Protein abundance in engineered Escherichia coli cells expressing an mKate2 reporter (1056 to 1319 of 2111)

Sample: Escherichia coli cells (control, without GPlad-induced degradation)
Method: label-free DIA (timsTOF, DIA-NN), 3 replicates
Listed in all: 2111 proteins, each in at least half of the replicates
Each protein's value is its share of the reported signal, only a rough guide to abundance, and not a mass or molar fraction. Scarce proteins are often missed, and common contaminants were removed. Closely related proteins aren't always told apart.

rank	gene	description	amount (ppm)	found in
1056	malP	Alpha-1,4 glucan phosphorylase	52	3/3
1057	dnaE	DNA polymerase III subunit alpha	52	3/3
1058	ybaD	Transcriptional repressor NrdR	52	3/3
1059	BK292_11670	2',3'-cyclic-nucleotide 2'-phosphodiesterase	52	3/3
1060	amiA	N-acetylmuramoyl-L-alanine amidase	52	3/3
1061	yicH	AsmA family protein	52	3/3
1062	wecF	TDP-N-acetylfucosamine:lipid II N-acetylfucosaminyltransferase	52	3/3
1063	patD	Gamma-aminobutyraldehyde dehydrogenase	52	3/3
1064	dhbA	2,3-dihydro-2,3-dihydroxybenzoate dehydrogenase	52	3/3
1065	holA	DNA polymerase III subunit delta	52	3/3
1066	BK292_14265	Uncharacterized protein	51	3/3
1067	ptsP	phosphoenolpyruvate--protein phosphotransferase	51	3/3
1068	potC	Spermidine/putrescine transport system permease protein PotC	51	3/3
1069	artI	ABC transporter arginine-binding protein 2	51	3/3
1070	dgoR	Transcriptional regulator	51	3/3
1071	yehS	Conserved protein, DUF1456 family	51	3/3
1072	ihfB	Integration host factor subunit beta	51	3/3
1073	cydC_1	ABC transporter ATP-binding protein/permease	51	3/3
1074	comR	TetR family copper-responsive transcriptional repressor ComR	51	3/3
1075	yihI	Der GTPase-activating protein YihI	51	3/3
1076	rcsC	Sensor histidine kinase RcsC	51	3/3
1077	ycgB	SpoVR family protein	50	2/3
1078	ppsR	Phosphoenolpyruvate synthase regulatory protein	50	3/3
1079	mlaE	Intermembrane phospholipid transport system permease protein MlaE	50	3/3
1080	ftsN	Cell division protein FtsN	50	3/3
1081	rutR	Transcriptional regulator	50	3/3
1082	yceG	Endolytic murein transglycosylase	50	3/3
1083	igaA	Membrane protein IgaA	50	3/3
1084	yghA	Oxidoreductase	50	3/3
1085	BK292_11710	Translocation and assembly module TamB	50	3/3
1086	pdhR	Pyruvate dehydrogenase complex repressor	50	3/3
1087	yiaJ	DNA-binding transcriptional repressor	50	3/3
1088	sufB	Component of SufBCD Fe-S cluster assembly scaffold	50	3/3
1089	BK292_08020	TonB-dependent receptor	49	3/3
1090	BK292_16775	DNA translocase FtsK	49	3/3
1091	yibF	Glutathione S-transferase	49	3/3
1092	hemF	Oxygen-dependent coproporphyrinogen-III oxidase	49	3/3
1093	qorA	NADPH:quinone reductase	49	3/3
1094	nagA	N-acetylglucosamine-6-phosphate deacetylase	49	3/3
1095	afr	1,5-anhydro-D-fructose reductase	49	3/3
1096	efeB	Deferrochelatase	48	3/3
1097	lapB	Lipopolysaccharide assembly protein B	48	3/3
1098	alr	Alanine racemase	48	3/3
1099	fpr	Flavodoxin/ferredoxin--NADP reductase	48	3/3
1100	BK292_17730	Uncharacterized protein	48	3/3
1101	treC	Alpha,alpha-phosphotrehalase	48	3/3
1102	pstS	Phosphate-binding protein PstS	48	3/3
1103	rph	Ribonuclease PH	48	3/3
1104	wzzE	ECA polysaccharide chain length modulation protein	48	3/3
1105	thrB	Homoserine kinase	48	3/3
1106	ansA	asparaginase	48	3/3
1107	otsA	Trehalose-6-phosphate synthase	48	3/3
1108	gsp_2	Glutathionylspermidine synthase	48	3/3
1109	lpxK	Tetraacyldisaccharide 4'-kinase	48	3/3
1110	ycfS	L,D-transpeptidase	47	3/3
1111	IS621-Tnp	IS110 family transposase	47	2/3
1112	murQ	N-acetylmuramic acid 6-phosphate etherase	47	3/3
1113	nrdD	Ribonucleoside-triphosphate reductase	47	3/3
1114	truA	tRNA pseudouridine synthase A	47	3/3
1115	mug	G/U mismatch-specific DNA glycosylase	47	3/3
1116	spy	ATP-independent periplasmic protein-refolding chaperone	47	3/3
1117	glcG	GlcG protein	47	3/3
1118	narP	DNA-binding response regulator	47	3/3
1119	tonB	Protein TonB	47	3/3
1120	aas	Bifunctional protein Aas	47	3/3
1121	dedD	Cell division protein DedD	47	3/3
1122	srlR	DNA-binding transcriptional repressor	47	3/3
1123	yqeG	Amino acid permease	46	3/3
1124	malT	HTH-type transcriptional regulator MalT	46	3/3
1125	yafJ	Amidotransferase	46	3/3
1126	nudF	ADP-ribose pyrophosphatase	46	3/3
1127	rffM	UDP-N-acetyl-D-mannosaminuronic acid transferase	46	3/3
1128	ftsL	Cell division protein FtsL	46	3/3
1129	tilS	tRNA(Ile)-lysidine synthase	46	3/3
1130	ycfH	DNase	46	3/3
1131	fdhD	Sulfur carrier protein FdhD	45	3/3
1132	mukE	Chromosome partition protein MukE	45	3/3
1133	lrhA	Transcriptional regulator	45	3/3
1134	trmJ_2	tRNA (cytidine/uridine-2'-O-)-methyltransferase TrmJ	45	3/3
1135	rfaF	lipopolysaccharide heptosyltransferase II	45	3/3
1136	mgsA	Methylglyoxal synthase	45	3/3
1137	cutC	PF03932 family protein CutC	45	3/3
1138	sseA	Sulfurtransferase	45	3/3
1139	yqhA	UPF0114 protein YqhA	45	3/3
1140	murF	UDP-N-acetylmuramoyl-tripeptide--D-alanyl-D-alanine ligase	45	3/3
1141	yidR	DUF3748 domain-containing protein	45	3/3
1142	minC	Probable septum site-determining protein MinC	45	3/3
1143	mtlD	Mannitol-1-phosphate 5-dehydrogenase	45	3/3
1144	cydD	Cysteine/glutathione ABC transporter permease/ATP-binding protein CydD	45	3/3
1145	uxuR	Transcriptional regulator	45	3/3
1146	acrR	AcrAB operon repressor	45	3/3
1147	poxB	Pyruvate dehydrogenase [ubiquinone]	45	3/3
1148	nanK	N-acetylmannosamine kinase	45	3/3
1149	sapF	Antimicrobial peptide ABC transporter ATPase	44	3/3
1150	fadA	3-ketoacyl-CoA thiolase	44	3/3
1151	rseB	Anti-sigma E factor	44	3/3
1152	ydgJ	Oxidoreductase	44	3/3
1153	mhpD	2-keto-4-pentenoate hydratase	44	3/3
1154	astD	N-succinylglutamate 5-semialdehyde dehydrogenase	44	3/3
1155	hemD	Uroporphyrinogen-III synthase	44	3/3
1156	nagK	N-acetyl-D-glucosamine kinase	44	3/3
1157	amiC	N-acetylmuramoyl-L-alanine amidase	44	3/3
1158	nagZ	Beta-hexosaminidase	44	3/3
1159	BK292_00125	Accessory colonization factor AcfD	44	3/3
1160	rppH	RNA pyrophosphohydrolase	44	3/3
1161	znuC	High-affinity zinc transporter ATPase	44	3/3
1162	uxaA	Altronate dehydratase	43	3/3
1163	dipZ	Thiol:disulfide interchange protein DsbD	43	3/3
1164	malK	ABC transporter ATP-binding protein	43	3/3
1165	ycaK	NAD(P)H dehydrogenase (Quinone)	43	3/3
1166	kdsC	3-deoxy-D-manno-octulosonate 8-phosphate phosphatase KdsC	43	3/3
1167	BK292_17010	Sulphur transport domain-containing protein	43	3/3
1168	glpR_2	DeoR faimly transcriptional regulator	43	3/3
1169	garR	2-hydroxy-3-oxopropionate reductase	43	3/3
1170	sltY	peptidoglycan lytic exotransglycosylase	43	3/3
1171	speF_2	Ornithine decarboxylase	43	3/3
1172	pxpC	5-oxoprolinase subunit PxpC	43	3/3
1173	ribB	3,4-dihydroxy-2-butanone 4-phosphate synthase	43	3/3
1174	glnD	Bifunctional uridylyltransferase/uridylyl-removing enzyme	42	3/3
1175	thiJ	DJ-1 family protein	42	3/3
1176	cmoM	tRNA 5-carboxymethoxyuridine methyltransferase	42	3/3
1177	yhaM	UPF0597 protein YhaM	42	3/3
1178	zntR	HTH-type transcriptional regulator ZntR	42	3/3
1179	BK292_16325	DNA-binding response regulator	42	3/3
1180	rimI	[Ribosomal protein bS18]-alanine N-acetyltransferase	42	3/3
1181	yfcH	Epimerase	42	3/3
1182	dusC	tRNA-dihydrouridine(16) synthase	42	3/3
1183	ptrA	Protease 3	42	3/3
1184	pdhR_2	FCD domain-containing protein	42	3/3
1185	cra	Catabolite repressor/activator	42	3/3
1186	yhcM	Cell division protein ZapE	42	3/3
1187	ybgC	Acyl-CoA thioester hydrolase	41	3/3
1188	yheV	Protein	41	3/3
1189	purE	N5-carboxyaminoimidazole ribonucleotide mutase	41	3/3
1190	yehT	DNA-binding response regulator	41	3/3
1191	codA	Cytosine deaminase	41	3/3
1192	argG	Argininosuccinate synthase	41	3/3
1193	preT	Dihydropyrimidine dehydrogenase	41	3/3
1194	BK292_03300	Anthranilate synthase component 1	41	3/3
1195	asd	Aspartate-semialdehyde dehydrogenase	41	3/3
1196	mutL	DNA mismatch repair protein MutL	41	3/3
1197	degS	peptidase Do	41	3/3
1198	ccmE	Cytochrome c-type biogenesis protein CcmE	41	3/3
1199	yhcH	Beta-galactosidase	41	3/3
1200	corC	Magnesium and cobalt efflux protein CorC	40	3/3
1201	feoB	Ferrous iron transport protein B	40	3/3
1202	fucI	L-fucose isomerase	40	3/3
1203	dbpA	ATP-dependent RNA helicase DbpA	40	3/3
1204	ppiA	Peptidyl-prolyl cis-trans isomerase	40	3/3
1205	dnaT	Primosomal protein 1	40	3/3
1206	yghU	Disulfide-bond oxidoreductase YghU	40	3/3
1207	yeiG	S-formylglutathione hydrolase	40	3/3
1208	ispC	1-deoxy-D-xylulose 5-phosphate reductoisomerase	40	3/3
1209	yqaB	6-phosphogluconate phosphatase	40	3/3
1210	plaP	APC family permease	40	3/3
1211	waaA	3-deoxy-D-manno-octulosonic acid transferase	40	3/3
1212	trpD	Anthranilate phosphoribosyltransferase	40	2/3
1213	moeB	Molybdopterin-synthase adenylyltransferase MoeB	40	3/3
1214	tyrA	T-protein	40	3/3
1215	sbcC	Nuclease SbcCD subunit C	40	3/3
1216	yfhA	Response regulator	40	3/3
1217	glnG	DNA-binding transcriptional regulator NtrC	40	3/3
1218	ymdB	O-acetyl-ADP-ribose deacetylase	40	3/3
1219	dgkA	Diacylglycerol kinase	39	3/3
1220	BK292_08110	Protease	39	3/3
1221	vapC_1	tRNA(fMet)-specific endonuclease VapC	39	3/3
1222	yciH	Stress response translation initiation inhibitor	39	3/3
1223	glpR	Transcriptional repressor GlpR	39	3/3
1224	malI	Transcriptional regulator	39	3/3
1225	BK292_15065	Purine nucleoside phosphorylase	39	3/3
1226	mltC	Membrane-bound lytic murein transglycosylase C	39	3/3
1227	aldB	Aldehyde dehydrogenase	39	2/3
1228	nfi	Endonuclease V	39	3/3
1229	yhiN	Aminoacetone oxidase family FAD-binding enzyme	39	3/3
1230	moaD	Molybdopterin synthase sulfur carrier subunit	39	3/3
1231	BK292_23590	site-specific DNA-methyltransferase (adenine-specific)	39	2/3
1232	tolA	Membrane protein	39	3/3
1233	moaA	GTP 3',8-cyclase	39	3/3
1234	csdE	Cysteine desulfurase sulfur acceptor subunit CsdE	39	3/3
1235	macA_1	HlyD family efflux transporter periplasmic adaptor subunit	39	3/3
1236	yiiQ	DUF1454 domain-containing protein	39	3/3
1237	xylB	Xylulose kinase	39	3/3
1238	glgA	Glycogen synthase	38	3/3
1239	puuR	Transcriptional regulator	38	3/3
1240	cysE	Serine acetyltransferase	38	3/3
1241	BK292_08030	NADP-dependent oxidoreductase	38	3/3
1242	fhuA	Ferrichrome outer membrane transporter	38	3/3
1243	baeR	DNA-binding response regulator	38	3/3
1244	pbgA	Inner membrane protein YejM	38	3/3
1245	pepT_1	Peptidase T	38	3/3
1246	potB	Spermidine/putrescine ABC transporter membrane protein	37	3/3
1247	osmF	ABC transporter periplasmic binding protein	37	3/3
1248	tabA	DUF386 domain-containing protein	37	3/3
1249	ydiJ	FAD-binding oxidoreductase	37	3/3
1250	hinT	HIT-like protein HinT	37	3/3
1251	BK292_10110	Glutamate synthase	37	3/3
1252	alaC	Alanine transaminase	37	3/3
1253	BK292_22065	DUF469 domain-containing protein	37	3/3
1254	rnpA	Ribonuclease P protein component	37	3/3
1255	bioH	Pimeloyl-[acyl-carrier protein] methyl ester esterase	37	3/3
1256	phoB	Transcriptional regulator	37	3/3
1257	xseA	Exodeoxyribonuclease 7 large subunit	37	3/3
1258	rlmA	23S rRNA (Guanine(745)-N(1))-methyltransferase	37	3/3
1259	rsmB	Ribosomal RNA small subunit methyltransferase B	37	3/3
1260	etk	Cryptic autophosphorylating protein tyrosine kinase Etk	37	3/3
1261	rnd	Ribonuclease D	37	3/3
1262	recG	ATP-dependent DNA helicase RecG	37	3/3
1263	cyaA	Adenylate cyclase	36	3/3
1264	yccF	Inner membrane protein YccF	36	3/3
1265	ydgT	H-NS-and StpA-binding protein	36	3/3
1266	BK292_11775	Soluble cytochrome b562	36	3/3
1267	actP	Cation/acetate symporter ActP	36	3/3
1268	rnk	Regulator of nucleoside diphosphate kinase	36	3/3
1269	recC	RecBCD enzyme subunit RecC	36	3/3
1270	dnaG	DNA primase	36	3/3
1271	recJ	Single-stranded-DNA-specific exonuclease RecJ	35	3/3
1272	serA	D-3-phosphoglycerate dehydrogenase	35	3/3
1273	rfaP_1	Acid-inducible Kdo/WaaP family kinase	35	3/3
1274	rimJ	[ribosomal protein S5]-alanine N-acetyltransferase	35	3/3
1275	recF	DNA replication and repair protein RecF	35	3/3
1276	speD	S-adenosylmethionine decarboxylase proenzyme	35	3/3
1277	ylaC	Inner membrane protein	35	3/3
1278	ruvC	Crossover junction endodeoxyribonuclease RuvC	35	3/3
1279	ybiX	PKHD-type hydroxylase YbiX	35	3/3
1280	garL	5-keto-4-deoxy-D-glucarate aldolase	35	3/3
1281	gpsA	Glycerol-3-phosphate dehydrogenase	34	3/3
1282	uvrB	UvrABC system protein B	34	3/3
1283	BK292_13565	ATP-dependent helicase HrpB	34	3/3
1284	rihA	Pyrimidine-specific ribonucleoside hydrolase RihA	34	3/3
1285	mltB	Murein transglycosylase B	34	3/3
1286	ftsQ	Cell division protein FtsQ	34	3/3
1287	lptG_1	Permease	34	3/3
1288	dnaQ_3	DNA polymerase III subunit epsilon	34	3/3
1289	msbB	Lipid A biosynthesis myristoyltransferase	34	3/3
1290	bluR	DNA-binding transcriptional repressor BluR	33	3/3
1291	yqhC	AraC family transcriptional regulator	33	3/3
1292	rnhB	Ribonuclease HII	33	3/3
1293	ylmA	Molybdate ABC transporter ATP-binding protein ModF	33	3/3
1294	gcvA	Glycine cleavage system transcriptional activator	33	3/3
1295	cca	Multifunctional CCA protein	33	3/3
1296	menF	Isochorismate synthase MenF	33	3/3
1297	pyrI	Aspartate carbamoyltransferase regulatory chain	33	3/3
1298	thiB	Thiamine-binding periplasmic protein	33	3/3
1299	dosC_2	diguanylate cyclase	33	3/3
1300	pbpA	Peptidoglycan D,D-transpeptidase MrdA	33	3/3
1301	purN	Phosphoribosylglycinamide formyltransferase	33	3/3
1302	ampH	D-alanyl-D-alanine-carboxypeptidase/endopeptidase AmpH	33	3/3
1303	glk	Glucokinase	33	3/3
1304	nadC	nicotinate-nucleotide diphosphorylase (carboxylating)	32	3/3
1305	BK292_23050	cysteine desulfurase	32	3/3
1306	ilvA	L-threonine dehydratase	32	3/3
1307	rsd	Regulator of sigma D	32	3/3
1308	rsmF	Ribosomal RNA small subunit methyltransferase F	32	3/3
1309	BK292_19840	Enterochelin esterase	32	3/3
1310	sapD	Antimicrobial peptide ABC transporter ATPase	32	3/3
1311	tesA	Acyl-CoA thioesterase	32	3/3
1312	yfjF	UPF0125 protein A9X72_06275	32	3/3
1313	yjgM	Acetyltransferase	32	3/3
1314	birA	Bifunctional ligase/repressor BirA	32	3/3
1315	ACU57_21495	Long-chain-fatty-acid--CoA ligase	32	3/3
1316	ycjF	UPF0283 membrane protein YcjF	31	3/3
1317	rpoS	RNA polymerase sigma factor RpoS	31	3/3
1318	blaEC	Beta-lactamase	31	3/3
1319	hemH	Ferrochelatase	31	3/3